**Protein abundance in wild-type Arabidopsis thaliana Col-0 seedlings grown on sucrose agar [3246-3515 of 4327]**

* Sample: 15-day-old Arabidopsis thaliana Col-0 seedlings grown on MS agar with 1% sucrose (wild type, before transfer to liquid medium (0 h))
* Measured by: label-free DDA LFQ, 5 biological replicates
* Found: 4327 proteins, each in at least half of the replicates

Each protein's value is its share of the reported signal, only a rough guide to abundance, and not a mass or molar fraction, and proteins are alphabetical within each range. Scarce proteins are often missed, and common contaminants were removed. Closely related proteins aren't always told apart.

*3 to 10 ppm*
{"Symbol": "ABCB27", "Protein": "ABC transporter B family member 27"}
{"Symbol": "ABCC10", "Protein": "ABC transporter C family member 10"}
{"Symbol": "ABCC8", "Protein": "ABC transporter C family member 8"}
{"Symbol": "ADS3", "Protein": "Palmitoyl-monogalactosyldiacylglycerol delta-7 desaturase, chloroplastic"}
{"Symbol": "AGD14", "Protein": "Probable ADP-ribosylation factor GTPase-activating protein AGD14"}
{"Symbol": "AGD7", "Protein": "ADP-ribosylation factor GTPase-activating protein AGD7"}
{"Symbol": "AGD8", "Protein": "Probable ADP-ribosylation factor GTPase-activating protein AGD8"}
{"Symbol": "AGO4", "Protein": "Protein argonaute 4"}
{"Symbol": "AIG2A", "Protein": "Protein AIG2 A"}
{"Symbol": "AIR9", "Protein": "187-kDa microtubule-associated protein AIR9"}
{"Symbol": "AL4/AL5", "Protein": "PHD finger protein ALFIN-LIKE 4"}
{"Symbol": "ALT3/ALT1/ALT2", "Protein": "Acyl-acyl carrier protein thioesterase ATL3, chloroplastic"}
{"Symbol": "APUM24", "Protein": "Pumilio homolog 24"}
{"Symbol": "At1g06760", "Protein": "Histone H1.1"}
{"Symbol": "At1g07750", "Protein": "AT1G07750 protein"}
{"Symbol": "At1g10310", "Protein": "NADPH-dependent pterin aldehyde reductase"}
{"Symbol": "At1g11820", "Protein": "Glucan endo-1,3-beta-glucosidase 1"}
{"Symbol": "At1g13730", "Protein": "At1g13730"}
{"Symbol": "At1g14270", "Protein": "CAAX amino terminal protease family protein"}
{"Symbol": "At1g15200", "Protein": "Pinin/SDK/MemA protein domain-containing protein"}
{"Symbol": "At1g20760", "Protein": "Uncharacterized protein At1g20760"}
{"Symbol": "At1g21080", "Protein": "At1g21080/T22I11_9"}
{"Symbol": "At1g21770", "Protein": "Acyl-CoA N-acyltransferases (NAT) superfamily protein"}
{"Symbol": "At1g28600", "Protein": "GDSL esterase/lipase At1g28600"}
{"Symbol": "At1g29350", "Protein": "RNA polymerase II degradation factor-like protein (DUF1296)"}
{"Symbol": "At1g30680", "Protein": "Twinkle homolog protein, chloroplastic/mitochondrial"}
{"Symbol": "At1g36320", "Protein": "Uncharacterized protein"}
{"Symbol": "At1g44820", "Protein": "At1g44820"}
{"Symbol": "At1g52600", "Protein": "Signal peptidase complex catalytic subunit SEC11"}
{"Symbol": "At1g53430", "Protein": "Probable LRR receptor-like serine/threonine-protein kinase At1g53430"}
{"Symbol": "At1g60990", "Protein": "Putative transferase At1g60990, chloroplastic"}
{"Symbol": "At1g63810", "Protein": "Nucleolar protein"}
{"Symbol": "At1g64330", "Protein": "At1g64330"}
{"Symbol": "At1g64430", "Protein": "AT1G64430 protein"}
{"Symbol": "At1g65820", "Protein": "Glutathione S-transferase 3, mitochondrial"}
{"Symbol": "At1g66940", "Protein": "non-specific serine/threonine protein kinase"}
{"Symbol": "At1g75220", "Protein": "Sugar transporter ERD6-like 6"}
{"Symbol": "At1g77930", "Protein": "J domain-containing protein"}
{"Symbol": "At1g78150", "Protein": "(thale cress) hypothetical protein"}
{"Symbol": "At1g79720", "Protein": "(thale cress) hypothetical protein"}
{"Symbol": "At1g80180", "Protein": "MAPK kinase substrate protein At1g80180"}
{"Symbol": "At2g03820", "Protein": "60S ribosomal export protein NMD3"}
{"Symbol": "At2g18510", "Protein": "Splicing factor 3B subunit 4"}
{"Symbol": "At2g18990", "Protein": "Thioredoxin domain-containing protein 9 homolog"}
{"Symbol": "At2g20490", "Protein": "H/ACA ribonucleoprotein complex subunit 3-like protein"}
{"Symbol": "At2g21190", "Protein": "ER lumen protein retaining receptor family protein"}
{"Symbol": "At2g26230", "Protein": "Uricase"}
{"Symbol": "At2g26730", "Protein": "Probable inactive receptor kinase At2g26730"}
{"Symbol": "At2g26780", "Protein": "ARM repeat superfamily protein"}
{"Symbol": "At2g32600", "Protein": "At2g32600/T26B15.16"}
{"Symbol": "At2g32640", "Protein": "Uncharacterized protein At2g32640"}
{"Symbol": "AT2G34510", "Protein": ""}
{"Symbol": "At2g35800", "Protein": "EF-hand domain-containing protein"}
{"Symbol": "At2g35810", "Protein": "Ureidoglycolate hydrolase"}
{"Symbol": "At2g37540", "Protein": "NAD(P)-binding Rossmann-fold superfamily protein"}
{"Symbol": "At2g42710", "Protein": "Uncharacterized protein At2g42710"}
{"Symbol": "At2g44230", "Protein": "At2g44230/F4I1.4"}
{"Symbol": "At2g48020", "Protein": "Sugar transporter ERD6-like 7"}
{"Symbol": "At3g01130", "Protein": "ATP synthase E chain"}
{"Symbol": "At3g01520", "Protein": "Universal stress protein A-like protein"}
{"Symbol": "At3g01800", "Protein": "Ribosome-recycling factor, chloroplastic"}
{"Symbol": "At3g04830", "Protein": "ER membrane protein complex subunit 2"}
{"Symbol": "At3g07320", "Protein": "glucan endo-1,3-beta-D-glucosidase"}
{"Symbol": "At3g07680", "Protein": "Transmembrane emp24 domain-containing protein p24beta2"}
{"Symbol": "At3g10840", "Protein": "Alpha/beta-Hydrolases superfamily protein"}
{"Symbol": "At3g16850", "Protein": "Pectin lyase-like superfamily protein"}
{"Symbol": "At3g18790", "Protein": "(thale cress) hypothetical protein"}
{"Symbol": "AT3G22950", "Protein": ""}
{"Symbol": "At3g23300", "Protein": "Probable methyltransferase PMT1"}
{"Symbol": "At3g27050", "Protein": "AT3g27050/MOJ10_14"}
{"Symbol": "AT3G28300", "Protein": "UPF0496 protein At3g28300"}
{"Symbol": "At3g47000", "Protein": "Glycosyl hydrolase family protein"}
{"Symbol": "At3g54440", "Protein": "beta-galactosidase"}
{"Symbol": "AT3G59820", "Protein": ""}
{"Symbol": "At3g60340", "Protein": "Palmitoyl-protein thioesterase 1"}
{"Symbol": "At3g62010", "Protein": "Metal ion-binding protein"}
{"Symbol": "At4g00165", "Protein": "Putative lipid-binding protein At4g00165"}
{"Symbol": "At4g08280", "Protein": "Glutaredoxin-like protein"}
{"Symbol": "At4g08350", "Protein": "Putative transcription elongation factor SPT5 homolog 1"}
{"Symbol": "At4g10000", "Protein": "Thioredoxin family protein"}
{"Symbol": "At4g12130", "Protein": "Putative transferase At4g12130, mitochondrial"}
{"Symbol": "At4g12310", "Protein": "CYP706A5"}
{"Symbol": "At4g15790", "Protein": "Uncharacterized protein"}
{"Symbol": "At4g16180", "Protein": "Uncharacterized protein"}
{"Symbol": "AT4G22720", "Protein": ""}
{"Symbol": "At4g23680", "Protein": "Bet v I/Major latex protein domain-containing protein"}
{"Symbol": "AT4G23820", "Protein": ""}
{"Symbol": "At4g24270", "Protein": "RRM domain-containing protein"}
{"Symbol": "At4g29490", "Protein": "Xaa-Pro dipeptidase"}
{"Symbol": "AT4G29520", "Protein": ""}
{"Symbol": "At4g34150", "Protein": "At4g34150"}
{"Symbol": "At4g35850", "Protein": "Pentatricopeptide repeat-containing protein At4g35850, mitochondrial"}
{"Symbol": "At4g36390", "Protein": "CDK5RAP1-like protein"}
{"Symbol": "At4g36945", "Protein": "PI-PLC X domain-containing protein At5g67130"}
{"Symbol": "At4g37330", "Protein": "Cytochrome P450 like protein"}
{"Symbol": "At4g38370", "Protein": "Phosphoglycerate mutase family protein"}
{"Symbol": "At4g39860", "Protein": "DUF4057 domain-containing protein"}
{"Symbol": "AT5G04750", "Protein": ""}
{"Symbol": "At5g05210", "Protein": "AT5g05210/K2A11_8"}
{"Symbol": "AT5G05480", "Protein": ""}
{"Symbol": "At5g06120", "Protein": "ARM repeat superfamily protein"}
{"Symbol": "AT5G06260", "Protein": ""}
{"Symbol": "At5g06660", "Protein": "Calcium load-activated calcium channel"}
{"Symbol": "At5g07830", "Protein": "Heparanase-like protein 1"}
{"Symbol": "AT5G08450", "Protein": ""}
{"Symbol": "At5g10460", "Protein": "At5g10460"}
{"Symbol": "At5g11580", "Protein": "Regulator of chromosome condensation (RCC1) family protein"}
{"Symbol": "At5g11680", "Protein": "Classical AGP protein"}
{"Symbol": "AT5G11720", "Protein": ""}
{"Symbol": "At5g11840", "Protein": "YCF36, putative (DUF1230)"}
{"Symbol": "At5g12110", "Protein": "Elongation factor 1-beta 1"}
{"Symbol": "At5g14240", "Protein": "Uncharacterized protein At5g14240"}
{"Symbol": "At5g15320", "Protein": "ATP synthase E chain"}
{"Symbol": "At5g16450", "Protein": "Putative 4-hydroxy-4-methyl-2-oxoglutarate aldolase 2"}
{"Symbol": "AT5G17270", "Protein": ""}
{"Symbol": "At5g17670", "Protein": "GPI inositol-deacylase"}
{"Symbol": "At5g19050", "Protein": "Uncharacterized protein"}
{"Symbol": "At5g22140", "Protein": "FAD/NAD(P)-binding oxidoreductase family protein"}
{"Symbol": "At5g22480", "Protein": "Zinc finger ZPR1-type domain-containing protein"}
{"Symbol": "At5g23400", "Protein": "(thale cress) hypothetical protein"}
{"Symbol": "AT5G23760", "Protein": ""}
{"Symbol": "At5g38640", "Protein": "Translation initiation factor eIF2B subunit delta"}
{"Symbol": "At5g38990", "Protein": "Probable receptor-like protein kinase At5g38990"}
{"Symbol": "At5g41770", "Protein": "Crooked neck protein, putative / cell cycle protein"}
{"Symbol": "At5g42720", "Protein": "Beta-1,3-glucanase-like protein"}
{"Symbol": "At5g43745", "Protein": "Putative ion channel POLLUX-like 2"}
{"Symbol": "At5g52420", "Protein": "DUF7733 domain-containing protein"}
{"Symbol": "At5g60460", "Protein": "Protein transport protein Sec61 subunit beta"}
{"Symbol": "AT5G65760", "Protein": ""}
{"Symbol": "AXR1", "Protein": "NEDD8-activating enzyme E1 regulatory subunit AXR1"}
{"Symbol": "BAG4", "Protein": "BAG family molecular chaperone regulator 4"}
{"Symbol": "BG2", "Protein": "Glucan endo-1,3-beta-glucosidase, acidic isoform"}
{"Symbol": "CBSDUF6", "Protein": "DUF21 domain-containing protein At4g33700"}
{"Symbol": "CCR4-1", "Protein": "Carbon catabolite repressor protein 4 homolog 1"}
{"Symbol": "CCT6B", "Protein": "T-complex protein 1 subunit zeta 2"}
{"Symbol": "CDA1", "Protein": "Cytidine deaminase 1"}
{"Symbol": "CDC25", "Protein": "Dual specificity phosphatase Cdc25"}
{"Symbol": "CHS", "Protein": "Chalcone synthase"}
{"Symbol": "CK1", "Protein": "Probable choline kinase 1"}
{"Symbol": "CKA4", "Protein": "Casein kinase II subunit alpha-4, chloroplastic"}
{"Symbol": "CLPX1", "Protein": "CLP protease regulatory subunit CLPX1, mitochondrial"}
{"Symbol": "COAE", "Protein": "Dephospho-CoA kinase"}
{"Symbol": "COPT6", "Protein": "Copper transporter 6"}
{"Symbol": "CPK32", "Protein": "Calcium-dependent protein kinase 32"}
{"Symbol": "CPSF73-I", "Protein": "Cleavage and polyadenylation specificity factor subunit 3-I"}
{"Symbol": "CS26", "Protein": "S-sulfo-L-cysteine synthase (O-acetyl-L-serine-dependent), chloroplastic"}
{"Symbol": "CSN2", "Protein": "COP9 signalosome complex subunit 2"}
{"Symbol": "CSY3", "Protein": "Citrate synthase 3, peroxisomal"}
{"Symbol": "CuAOzeta", "Protein": "Amine oxidase [copper-containing] zeta, peroxisomal"}
{"Symbol": "CYP21-4", "Protein": "Peptidyl-prolyl cis-trans isomerase CYP21-4"}
{"Symbol": "CYP71A22/CYP71A21", "Protein": "Cytochrome P450 71A22"}
{"Symbol": "CYP76C1", "Protein": "Cytochrome P450 76C1"}
{"Symbol": "DELTA-OAT", "Protein": "Ornithine aminotransferase, mitochondrial"}
{"Symbol": "DHNAT1", "Protein": "1,4-dihydroxy-2-naphthoyl-CoA thioesterase 1"}
{"Symbol": "DSK2A", "Protein": "Ubiquitin domain-containing protein DSK2a"}
{"Symbol": "ECH2", "Protein": "Enoyl-CoA hydratase 2, peroxisomal"}
{"Symbol": "ERDJ2B", "Protein": "DnaJ protein ERDJ2B"}
{"Symbol": "FMOGS-OX5", "Protein": "Flavin-containing monooxygenase FMO GS-OX5"}
{"Symbol": "FPGS2", "Protein": "Folylpolyglutamate synthase"}
{"Symbol": "FTCD-L", "Protein": "Formiminotransferase cyclodeaminase-like protein"}
{"Symbol": "GLCNAC1PUT1/GLCNAC1PUT2", "Protein": "UDP-N-acetylglucosamine diphosphorylase 1"}
{"Symbol": "GPAT8", "Protein": "Probable glycerol-3-phosphate acyltransferase 8"}
{"Symbol": "GPP2", "Protein": "(DL)-glycerol-3-phosphatase 2"}
{"Symbol": "GPX8", "Protein": "Probable glutathione peroxidase 8"}
{"Symbol": "GRXC1", "Protein": "Glutaredoxin-C1"}
{"Symbol": "HDA19", "Protein": "Histone deacetylase 19"}
{"Symbol": "HISN5B/HISN5A", "Protein": "Imidazoleglycerol-phosphate dehydratase 2, chloroplastic"}
{"Symbol": "HSP70-16", "Protein": "Heat shock 70 kDa protein 16"}
{"Symbol": "IDH2", "Protein": "Isocitrate dehydrogenase [NAD] regulatory subunit 2, mitochondrial"}
{"Symbol": "IQD29", "Protein": "Protein IQ-DOMAIN 29"}
{"Symbol": "JAL5", "Protein": "Jacalin-related lectin 5"}
{"Symbol": "LAP3", "Protein": "Leucine aminopeptidase 3, chloroplastic"}
{"Symbol": "LCAT1", "Protein": "Lecithin-cholesterol acyltransferase-like 1"}
{"Symbol": "LESV", "Protein": "Protein LIKE EARLY STARVATION, chloroplastic"}
{"Symbol": "LPCAT1", "Protein": "Lysophospholipid acyltransferase 1"}
{"Symbol": "LSF2", "Protein": "Phosphoglucan phosphatase LSF2, chloroplastic"}
{"Symbol": "LTO1", "Protein": "Thiol-disulfide oxidoreductase LTO1"}
{"Symbol": "MAMYB", "Protein": "Transcription factor MAMYB"}
{"Symbol": "MAP1D", "Protein": "Methionine aminopeptidase 1D, chloroplastic/mitochondrial"}
{"Symbol": "MES10", "Protein": "Methylesterase 10"}
{"Symbol": "MEX1", "Protein": "Maltose excess protein 1, chloroplastic"}
{"Symbol": "MGD1", "Protein": "Monogalactosyldiacylglycerol synthase 1, chloroplastic"}
{"Symbol": "MO2", "Protein": "Monooxygenase 2"}
{"Symbol": "MOS4", "Protein": "Pre-mRNA-splicing factor SPF27 homolog"}
{"Symbol": "MSRB5", "Protein": "Peptide methionine sulfoxide reductase B5"}
{"Symbol": "MSSP1", "Protein": "Monosaccharide-sensing protein 1"}
{"Symbol": "MTERF8", "Protein": "Transcription termination factor MTERF8, chloroplastic"}
{"Symbol": "ndhD", "Protein": "NAD(P)H-quinone oxidoreductase chain 4, chloroplastic"}
{"Symbol": "NLP2", "Protein": "Deaminated glutathione amidase, chloroplastic/cytosolic"}
{"Symbol": "NPF8.1", "Protein": "Protein NRT1/ PTR FAMILY 8.1"}
{"Symbol": "NPSN13", "Protein": "Novel plant SNARE 13"}
{"Symbol": "OEP61", "Protein": "Outer envelope protein 61"}
{"Symbol": "ORRM2", "Protein": "Organelle RRM domain-containing protein 2, mitochondrial"}
{"Symbol": "ORRM6", "Protein": "Organelle RRM domain-containing protein 6, chloroplastic"}
{"Symbol": "OTU1", "Protein": "OVARIAN TUMOR DOMAIN-containing deubiquitinating enzyme 1"}
{"Symbol": "P4H5", "Protein": "Prolyl 4-hydroxylase 5"}
{"Symbol": "PAI2", "Protein": "N-(5'-phosphoribosyl)anthranilate isomerase 2, chloroplastic"}
{"Symbol": "PAM71-HL", "Protein": "Protein PAM71-homolog, chloroplastic"}
{"Symbol": "PAP11", "Protein": "Probable plastid-lipid-associated protein 11, chloroplastic"}
{"Symbol": "PDIL2-2", "Protein": "Protein disulfide-isomerase like 2-2"}
{"Symbol": "PDR2", "Protein": "Probable manganese-transporting ATPase PDR2"}
{"Symbol": "PER17", "Protein": "Peroxidase 17"}
{"Symbol": "PER42", "Protein": "Peroxidase 42"}
{"Symbol": "PER52", "Protein": "Peroxidase 52"}
{"Symbol": "PEX22", "Protein": "Peroxisome biogenesis protein 22"}
{"Symbol": "PEX5", "Protein": "Peroxisome biogenesis protein 5"}
{"Symbol": "PFD2", "Protein": "Prefoldin subunit 2"}
{"Symbol": "PFK5", "Protein": "ATP-dependent 6-phosphofructokinase 5, chloroplastic"}
{"Symbol": "PHB4", "Protein": "Prohibitin-4, mitochondrial"}
{"Symbol": "PI4KA1", "Protein": "Phosphatidylinositol 4-kinase alpha 1"}
{"Symbol": "PIR", "Protein": "Protein PIR"}
{"Symbol": "PME1", "Protein": "Pectinesterase 1"}
{"Symbol": "PME44", "Protein": "Probable pectinesterase/pectinesterase inhibitor 44"}
{"Symbol": "PRMT10", "Protein": "Protein arginine N-methyltransferase PRMT10"}
{"Symbol": "PUX7", "Protein": "Plant UBX domain-containing protein 7"}
{"Symbol": "PYD3", "Protein": "Beta-ureidopropionase"}
{"Symbol": "QCR6-1", "Protein": "Cytochrome b-c1 complex subunit 6-1, mitochondrial"}
{"Symbol": "RABD2A", "Protein": "Ras-related protein RABD2a"}
{"Symbol": "RAD23B", "Protein": "Ubiquitin receptor RAD23b"}
{"Symbol": "RAR1", "Protein": "Cysteine and histidine-rich domain-containing protein RAR1"}
{"Symbol": "RBL15", "Protein": "Rhomboid-like protein 15"}
{"Symbol": "RBP47B'", "Protein": "Polyadenylate-binding protein RBP47B'"}
{"Symbol": "RECA", "Protein": "DNA repair protein recA homolog 1, chloroplastic"}
{"Symbol": "RH21", "Protein": "DEAD-box ATP-dependent RNA helicase 21"}
{"Symbol": "RHM3", "Protein": "Trifunctional UDP-glucose 4,6-dehydratase/UDP-4-keto-6-deoxy-D-glucose 3,5-epimerase/UDP-4-keto-L-rhamnose-reductase RHM3"}
{"Symbol": "RPI2", "Protein": "Probable ribose-5-phosphate isomerase 2"}
{"Symbol": "RPI4", "Protein": "Probable ribose-5-phosphate isomerase 4, chloroplastic"}
{"Symbol": "RRP5", "Protein": "rRNA biogenesis protein RRP5"}
{"Symbol": "RS2Z32", "Protein": "Serine/arginine-rich splicing factor RS2Z32"}
{"Symbol": "RTNLB1", "Protein": "Reticulon-like protein B1"}
{"Symbol": "RTNLB4", "Protein": "Reticulon-like protein B4"}
{"Symbol": "SEOA", "Protein": "Protein SIEVE ELEMENT OCCLUSION A"}
{"Symbol": "SEOB", "Protein": "Protein SIEVE ELEMENT OCCLUSION B"}
{"Symbol": "SGT1A", "Protein": "Protein SGT1 homolog A"}
{"Symbol": "SH3P1", "Protein": "SH3 domain-containing protein 1"}
{"Symbol": "SH3P2", "Protein": "SH3 domain-containing protein 2"}
{"Symbol": "SH3P3", "Protein": "SH3 domain-containing protein 3"}
{"Symbol": "SNX2A", "Protein": "Sorting nexin 2A"}
{"Symbol": "SPP3B", "Protein": "Probable sucrose-phosphatase 3b"}
{"Symbol": "SRP14", "Protein": "Signal recognition particle 14 kDa protein"}
{"Symbol": "SWEET11", "Protein": "Bidirectional sugar transporter SWEET11"}
{"Symbol": "TFCB", "Protein": "Tubulin-folding cofactor B"}
{"Symbol": "THY-1/THY-2", "Protein": "Bifunctional dihydrofolate reductase-thymidylate synthase 1"}
{"Symbol": "TIM17-2", "Protein": "Mitochondrial import inner membrane translocase subunit TIM17-2"}
{"Symbol": "TIM23-2", "Protein": "Mitochondrial import inner membrane translocase subunit TIM23-2"}
{"Symbol": "TMK3", "Protein": "Receptor-like kinase TMK3"}
{"Symbol": "TMN7", "Protein": "Transmembrane 9 superfamily member 7"}
{"Symbol": "TOZ", "Protein": "Protein TORMOZ EMBRYO DEFECTIVE"}
{"Symbol": "TPR2", "Protein": "Topless-related protein 2"}
{"Symbol": "TRS130", "Protein": "Trafficking protein particle complex II-specific subunit 130 homolog"}
{"Symbol": "TUBB8", "Protein": "Tubulin beta-8 chain"}
{"Symbol": "TYRAAT2", "Protein": "Arogenate dehydrogenase 2, chloroplastic"}
{"Symbol": "UBC7/UBC13", "Protein": "Ubiquitin-conjugating enzyme E2 7"}
{"Symbol": "UBP1C", "Protein": "Oligouridylate-binding protein 1C"}
{"Symbol": "UEV1D", "Protein": "Ubiquitin-conjugating enzyme E2 variant 1D"}
{"Symbol": "UGT76C5", "Protein": "UDP-glycosyltransferase 76C5"}
{"Symbol": "UGT87A1", "Protein": "UDP-glycosyltransferase 87A1"}
{"Symbol": "USP", "Protein": "UDP-sugar pyrophosphorylase"}
{"Symbol": "VCL1", "Protein": "Protein VACUOLELESS1"}
{"Symbol": "VHA-B1", "Protein": "V-type proton ATPase subunit B1"}
{"Symbol": "VPS26A", "Protein": "Vacuolar protein sorting-associated protein 26A"}
{"Symbol": "VPS29", "Protein": "Vacuolar protein sorting-associated protein 29"}
{"Symbol": "VPS53", "Protein": "Vacuolar protein sorting-associated protein 53 A"}
{"Symbol": "WCRKC2", "Protein": "Thioredoxin-like 3-2, chloroplastic"}
{"Symbol": "WLIM2B", "Protein": "LIM domain-containing protein WLIM2b"}
{"Symbol": "XCP2", "Protein": "Cysteine protease XCP2"}
{"Symbol": "YIP4B/YIP4A", "Protein": "Protein YIP4b"}
{"Symbol": "YLMG1-1", "Protein": "YlmG homolog protein 1-1, chloroplastic"}
{"Symbol": "ZFN1", "Protein": "Zinc finger CCCH domain-containing protein 33"}
{"Symbol": "ZHD9", "Protein": "Zinc-finger homeodomain protein 9"}